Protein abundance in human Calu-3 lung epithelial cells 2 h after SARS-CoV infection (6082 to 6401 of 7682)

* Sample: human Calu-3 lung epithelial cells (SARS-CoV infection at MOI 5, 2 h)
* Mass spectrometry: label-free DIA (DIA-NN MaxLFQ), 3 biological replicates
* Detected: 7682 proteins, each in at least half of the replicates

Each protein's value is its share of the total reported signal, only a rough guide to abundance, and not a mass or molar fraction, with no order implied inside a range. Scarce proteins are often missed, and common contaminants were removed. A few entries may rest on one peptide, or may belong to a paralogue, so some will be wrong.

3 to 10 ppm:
ACTMAP (Actin maturation protease); ACTR6 (Actin-related protein 6); ACVR1 (Activin receptor type-1); ADAM8 (Disintegrin and metalloproteinase domain-containing protein 8); ADCK1 (AarF domain-containing protein kinase 1); ADPRHL1 ([Protein ADP-ribosylarginine] hydrolase-like protein 1); AFF3 (AF4/FMR2 family member 3); AIG1 (Androgen-induced gene 1 protein).
AIRIM (AFG2-interacting ribosome maturation factor); AKR7A3 (Aldo-keto reductase family 7 member A3); ALDOB (Fructose-bisphosphate aldolase B); ALKBH3 (Alpha-ketoglutarate-dependent dioxygenase alkB homolog 3); ALS2CL (ALS2 C-terminal-like protein); ANAPC16 (Anaphase-promoting complex subunit 16); ANKRD10 (Ankyrin repeat domain-containing protein 10); ANKRD52 (Serine/threonine-protein phosphatase 6 regulatory ankyrin repeat subunit C).
ARHGAP21 (Rho GTPase-activating protein 21); ARHGAP32 (Rho GTPase-activating protein 32); ARID4B (AT-rich interactive domain-containing protein 4B); ARL15 (ADP-ribosylation factor-like protein 15); ARVCF (Splicing regulator ARVCF); ASDURF (ASNSD1 upstream open reading frame protein); ATAT1 (Alpha-tubulin N-acetyltransferase 1); ATG12 (Ubiquitin-like protein ATG12).
ATG13 (Autophagy-related protein 13); ATN1 (Atrophin-1); ATRN (Attractin); B3GALNT1 (UDP-GalNAc:beta-1,3-N-acetylgalactosaminyltransferase 1); B3GALT6 (Beta-1,3-galactosyltransferase 6); BAG1 (BAG family molecular chaperone regulator 1); BAZ1A (Bromodomain adjacent to zinc finger domain protein 1A); BCAP29 (B-cell receptor-associated protein 29).
BCL3 (B-cell lymphoma 3 protein); BICDL2 (BICD family-like cargo adapter 2); BIRC2 (Baculoviral IAP repeat-containing protein 2); BRAF (Serine/threonine-protein kinase B-raf); BRMS1L (Breast cancer metastasis-suppressor 1-like protein); BST1 (ADP-ribosyl cyclase/cyclic ADP-ribose hydrolase 2); C19orf47 (Uncharacterized protein C19orf47); C1orf43 (Protein C1orf43).
CALCOCO2 (Calcium-binding and coiled-coil domain-containing protein 2); CAMK4 (Calcium/calmodulin-dependent protein kinase type IV); CAMKMT (Calmodulin-lysine N-methyltransferase); CASP1 (Caspase-1); CCDC85C (Coiled-coil domain-containing protein 85C); CCDC90B (Coiled-coil domain-containing protein 90B, mitochondrial); CCNYL1 (Cyclin-Y-like protein 1); CDC20 (Cell division cycle protein 20 homolog).
CDCA2 (Cell division cycle-associated protein 2); CDCA5 (Sororin); CDT1 (DNA replication factor Cdt1); CELSR1 (Cadherin EGF LAG seven-pass G-type receptor 1); CFI (Complement factor I); CHAC2 (Glutathione-specific gamma-glutamylcyclotransferase 2); CHKB (Choline/ethanolamine kinase); CHSY1 (Chondroitin sulfate synthase 1).
CIP2A (Protein CIP2A); CKMT1A (Creatine kinase U-type, mitochondrial); CLDND1 (Claudin domain-containing protein 1); CLEC16A (Protein CLEC16A); CLN5 (Bis(monoacylglycero)phosphate synthase CLN5); COA1 (Cytochrome c oxidase assembly factor 1 homolog); COL10A1 (Collagen alpha-1(X) chain); COL12A1 (Collagen alpha-1(XII) chain).
COX19 (Cytochrome c oxidase assembly protein COX19); CPNE2 (Copine-2); CRLF3 (Cytokine receptor-like factor 3); CRPPA (D-ribitol-5-phosphate cytidylyltransferase); CSNK1G1 (Casein kinase I isoform gamma-1); CTDSPL (CTD small phosphatase-like protein); CUL9 (Cullin-9); CYP1B1 (Cytochrome P450 1B1).
CYTH3 (Cytohesin-3); DCAF5 (DDB1- and CUL4-associated factor 5); DGKE (Diacylglycerol kinase epsilon); DHDDS (Dehydrodolichyl diphosphate synthase complex subunit DHDDS); DICER1 (Endoribonuclease Dicer); DLG2 (Disks large homolog 2); DLGAP5 (Disks large-associated protein 5); DNA2 (DNA replication ATP-dependent helicase/nuclease DNA2).
DNAJB14 (DnaJ homolog subfamily B member 14); DSCC1 (Sister chromatid cohesion protein DCC1); DTL (Denticleless protein homolog); DUS3L (tRNA-dihydrouridine(47) synthase [NAD(P)(+)]-like); DUSP10 (Dual specificity protein phosphatase 10); E2F3 (Transcription factor E2F3); EFNB1 (Ephrin-B1); ELL (RNA polymerase II elongation factor ELL).
ELOVL7 (Very long chain fatty acid elongase 7); EMSY (BRCA2-interacting transcriptional repressor EMSY); ENPP5 (Ectonucleotide pyrophosphatase/phosphodiesterase family member 5); EP300 (Histone acetyltransferase p300); ERICH5 (Glutamate-rich protein 5); ESS2 (Splicing factor ESS-2 homolog); ETV3 (ETS translocation variant 3); EXOG (Nuclease EXOG, mitochondrial).
EXTL2 (Exostosin-like 2); FAM111B (Serine protease FAM111B); FAM118B (Protein FAM118B); FAM120B (Constitutive coactivator of peroxisome proliferator-activated receptor gamma); FAM135A (Protein FAM135A); FAM234A (Protein FAM234A); FBLL1 (RNA 2'-O-methyltransferase FBLL1); FBXW11 (F-box/WD repeat-containing protein 11).
FMNL2 (Formin-like protein 2); FNTB (Protein farnesyltransferase subunit beta); FOSB (Protein FosB); FPGS (Folylpolyglutamate synthase, mitochondrial); FSAF1 (40S small subunit processome assembly factor 1); FZD2 (Frizzled-2); G6PC3 (Glucose-6-phosphatase 3); GABARAP (Gamma-aminobutyric acid receptor-associated protein).
GATAD1 (GATA zinc finger domain-containing protein 1); GDPD1 (Lysophospholipase D GDPD1); GINS3 (DNA replication complex GINS protein PSF3); GJB1 (Gap junction beta-1 protein); GLB1L2 (Beta-galactosidase-1-like protein 2); GMEB1 (Glucocorticoid modulatory element-binding protein 1); GMIP (GEM-interacting protein); GORAB (RAB6-interacting golgin).
GPBP1L1 (Vasculin-like protein 1); GSTA5 (Glutathione S-transferase A5); GTPBP3 (5-taurinomethyluridine-[tRNA] synthase subunit GTPB3, mitochondrial); H1-3 (Histone H1.3); HAL (Histidine ammonia-lyase); HAUS4 (HAUS augmin-like complex subunit 4); HAUS6 (HAUS augmin-like complex subunit 6); HELLS (Lymphoid-specific helicase).
HELZ (Probable helicase with zinc finger domain); HLA-DMB (HLA class II histocompatibility antigen, DM beta chain); HYKK (Hydroxylysine kinase); IFT80 (Intraflagellar transport protein 80 homolog); IFT88 (Intraflagellar transport protein 88 homolog); IGSF3 (Immunoglobulin superfamily member 3); IKZF3 (Zinc finger protein Aiolos); IL4I1 (L-amino-acid oxidase).
ING2 (Inhibitor of growth protein 2); INPP4A (Inositol polyphosphate-4-phosphatase type I A); ISCA1 (Iron-sulfur cluster assembly 1 homolog, mitochondrial); ITGA1 (Integrin alpha-1); JADE2 (E3 ubiquitin-protein ligase Jade-2); JADE3 (Protein Jade-3); KANSL1 (KAT8 regulatory NSL complex subunit 1); KANSL3 (KAT8 regulatory NSL complex subunit 3).
KAT2A (Histone acetyltransferase KAT2A); KCTD18 (BTB/POZ domain-containing protein KCTD18); KCTD9 (BTB/POZ domain-containing protein KCTD9); KEAP1 (Kelch-like ECH-associated protein 1); KHDC4 (KH homology domain-containing protein 4); KIF14 (Kinesin-like protein KIF14); KIF20A (Kinesin-like protein KIF20A); KIRREL1 (Kin of IRRE-like protein 1).
KLHL11 (Kelch-like protein 11); KMT2D (Histone-lysine N-methyltransferase 2D); KTI12 (Protein KTI12 homolog); L3MBTL3 (Lethal(3)malignant brain tumor-like protein 3); LIN9 (Protein lin-9 homolog); LIPT1 (Lipoyl amidotransferase LIPT1, mitochondrial); LRCH1 (Leucine-rich repeat and calponin homology domain-containing protein 1); LRRN1 (Leucine-rich repeat neuronal protein 1).
MAP3K2 (Mitogen-activated protein kinase kinase kinase 2); MAP3K4 (Mitogen-activated protein kinase kinase kinase 4); MAP7D3 (MAP7 domain-containing protein 3); MCUB (Calcium uniporter regulatory subunit MCUb, mitochondrial); ME3 (NADP-dependent malic enzyme, mitochondrial); MED19 (Mediator of RNA polymerase II transcription subunit 19); MEN1 (Menin); METTL3 (N(6)-adenosine-methyltransferase catalytic subunit METTL3).
METTL5 (rRNA N(6)-adenosine-methyltransferase METTL5); MFSD3 (Major facilitator superfamily domain-containing protein 3); MGAT5 (Alpha-1,6-mannosylglycoprotein 6-beta-N-acetylglucosaminyltransferase A); MKNK1 (MAP kinase-interacting serine/threonine-protein kinase 1); MLLT1 (Protein ENL); MPP7 (MAGUK p55 subfamily member 7); MTARC1 (Mitochondrial amidoxime-reducing component 1); MTMR3 (Phosphatidylinositol-3,5-bisphosphate 3-phosphatase MTMR3).
MTMR4 (Phosphatidylinositol-3,5-bisphosphate 3-phosphatase MTMR4); MZT2B (Mitotic-spindle organizing protein 2B); NAA16 (N-alpha-acetyltransferase 16, NatA auxiliary subunit); NABP1 (SOSS complex subunit B2); NBL1 (Neuroblastoma suppressor of tumorigenicity 1); NCAPD3 (Condensin-2 complex subunit D3); NEDD1 (Protein NEDD1); NGRN (Neugrin).
NHS (Actin remodeling regulator NHS); NOL12 (Nucleolar protein 12); NOL8 (Nucleolar protein 8); NOMO2 (BOS complex subunit NOMO2); NSRP1 (Nuclear speckle splicing regulatory protein 1); OFD1 (Centriole and centriolar satellite protein OFD1); OSBPL7 (Oxysterol-binding protein-related protein 7); OTUB2 (Ubiquitin thioesterase OTUB2).
PANK3 (Pantothenate kinase 3); PBLD (Phenazine biosynthesis-like domain-containing protein); PBX2 (Pre-B-cell leukemia transcription factor 2); PCNX1 (Pecanex-like protein 1); PDCD2 (Programmed cell death protein 2); PDGFC (Platelet-derived growth factor C); PEAK1 (Inactive tyrosine-protein kinase PEAK1); PERP (p53 apoptosis effector related to PMP-22).
PHLDB1 (Pleckstrin homology-like domain family B member 1); PIGA (Phosphatidylinositol N-acetylglucosaminyltransferase subunit A); PIP4P1 (Type 1 phosphatidylinositol 4,5-bisphosphate 4-phosphatase); PIPSL (Putative PIP5K1A and PSMD4-like protein); PLEK2 (Pleckstrin-2); PLEKHM1 (Pleckstrin homology domain-containing family M member 1); PLSCR3 (Phospholipid scramblase 3); PMS1 (PMS1 protein homolog 1).
PNMA2 (Paraneoplastic antigen Ma2); POLE (DNA polymerase epsilon catalytic subunit A); POLR2M (DNA-directed RNA polymerase II subunit GRINL1A, isoforms 4/5); POLR3F (DNA-directed RNA polymerase III subunit RPC6); POLR3G (DNA-directed RNA polymerase III subunit RPC7); POMK (Protein O-mannose kinase); POMP (Proteasome maturation protein); PRKCZ (Protein kinase C zeta type).
PRNP (Major prion protein); PRRC2B (Protein PRRC2B); PTPN3 (Tyrosine-protein phosphatase non-receptor type 3); PWP2 (Periodic tryptophan protein 2 homolog); R3HDM1 (R3H domain-containing protein 1); RAB33B (Ras-related protein Rab-33B); RANBP17 (Ran-binding protein 17); RANBP6 (Ran-binding protein 6).
RARA (Retinoic acid receptor alpha); RASSF6 (Ras association domain-containing protein 6); RECQL4 (ATP-dependent DNA helicase Q4); REPIN1 (DNA-binding protein REPIN1); RFX1 (MHC class II regulatory factor RFX1); RGL3 (Ral guanine nucleotide dissociation stimulator-like 3); RHBDF2 (Inactive rhomboid protein 2); RINT1 (RAD50-interacting protein 1).
RNF34 (E3 ubiquitin-protein ligase RNF34); RPS6KA5 (Ribosomal protein S6 kinase alpha-5); RPS6KB2 (Ribosomal protein S6 kinase beta-2); RPUSD2 (Pseudouridylate synthase RPUSD2); RSRC1 (Serine/Arginine-related protein 53); RYBP (RING1 and YY1-binding protein); SAMD1 (Sterile alpha motif domain-containing protein 1); SAP30 (Histone deacetylase complex subunit SAP30).
SCAP (Sterol regulatory element-binding protein cleavage-activating protein); SDHAF2 (Succinate dehydrogenase assembly factor 2, mitochondrial); SENP2 (Sentrin-specific protease 2); SFXN4 (Sideroflexin-4); SHC4 (SHC-transforming protein 4); SIRT3 (NAD-dependent protein deacetylase sirtuin-3, mitochondrial); SIRT6 (NAD-dependent protein deacylase sirtuin-6); SLC15A4 (Solute carrier family 15 member 4).
SLC18B1 (MFS-type transporter SLC18B1); SLC25A29 (Mitochondrial basic amino acids transporter); SLC25A32 (Solute carrier family 25 member 32); SLC35A3 (UDP-N-acetylglucosamine transporter); SLC39A14 (Metal cation symporter ZIP14); SLC4A4 (Electrogenic sodium bicarbonate cotransporter 1); SMARCAL1 (SWI/SNF-related matrix-associated actin-dependent regulator of chromatin subfamily A-like protein 1); SMARCD1 (SWI/SNF-related matrix-associated actin-dependent regulator of chromatin subfamily D member 1).
SMG6 (Telomerase-binding protein EST1A); SMTN (Smoothelin); SPATS2 (Spermatogenesis-associated serine-rich protein 2); STC1 (Stanniocalcin-1); STEAP3 (Metalloreductase STEAP3); STK32C (Serine/threonine-protein kinase 32C); SYNGR3 (Synaptogyrin-3); SYT3 (Synaptotagmin-3).
SYTL2 (Synaptotagmin-like protein 2); TADA1 (Transcriptional adapter 1); TAF6 (Transcription initiation factor TFIID subunit 6); TAF9B (Transcription initiation factor TFIID subunit 9B); TANC2 (Protein TANC2); TASOR2 (Protein TASOR 2); TGFBR2 (TGF-beta receptor type-2); TGFBRAP1 (Transforming growth factor-beta receptor-associated protein 1).
TGS1 (Trimethylguanosine synthase); TLCD3A (TLC domain-containing protein 3A); TLE5 (TLE family member 5); TM2D2 (TM2 domain-containing protein 2); TMEM132A (Transmembrane protein 132A); TMEM147 (BOS complex subunit TMEM147); TMPPE (Transmembrane protein with metallophosphoesterase domain); TNRC18 (Trinucleotide repeat-containing gene 18 protein).
TOPBP1 (DNA topoisomerase 2-binding protein 1); TOR3A (Torsin-3A); TPK1 (Thiamine pyrophosphokinase 1); TRIAP1 (TP53-regulated inhibitor of apoptosis 1); TRPC4AP (Short transient receptor potential channel 4-associated protein); TTF2 (Transcription termination factor 2); TUT7 (Terminal uridylyltransferase 7); TWSG1 (Twisted gastrulation protein homolog 1).
TYSND1 (Peroxisomal leader peptide-processing protease); UBA7 (Ubiquitin-like modifier-activating enzyme 7); UBE2F (NEDD8-conjugating enzyme UBE2F); UBN1 (Ubinuclein-1); UBR3 (E3 ubiquitin-protein ligase UBR3); UBTD1 (Ubiquitin domain-containing protein 1); UBTD2 (Ubiquitin domain-containing protein 2); UGGT2 (UDP-glucose:glycoprotein glucosyltransferase 2).
UGT1A1 (UDP-glucuronosyltransferase 1A1); UGT8 (2-hydroxyacylsphingosine 1-beta-galactosyltransferase); UHRF2 (E3 ubiquitin-protein ligase UHRF2); UPK1B (Uroplakin-1b); UQCC5 (Ubiquinol-cytochrome c reductase complex assembly factor 5); USP28 (Ubiquitin carboxyl-terminal hydrolase 28); USP43 (Ubiquitin carboxyl-terminal hydrolase 43); VASN (Vasorin).
VWA1 (von Willebrand factor A domain-containing protein 1); WBP4 (WW domain-binding protein 4); WDR59 (GATOR2 complex protein WDR59); WDR7 (WD repeat-containing protein 7); WEE1 (Wee1-like protein kinase); WIZ (Protein Wiz); XDH (Xanthine dehydrogenase/oxidase); YBEY (Endoribonuclease YbeY).
ZCCHC10 (Zinc finger CCHC domain-containing protein 10); ZCRB1 (Zinc finger CCHC-type and RNA-binding motif-containing protein 1); ZDHHC4 (Palmitoyltransferase ZDHHC4); ZFP36L1 (mRNA decay activator protein ZFP36L1); ZFYVE27 (Protrudin); ZNF768 (Zinc finger protein 768); ZWINT (Outer kinetochore KNL1 complex subunit ZWINT); ZYG11B (Protein zyg-11 homolog B).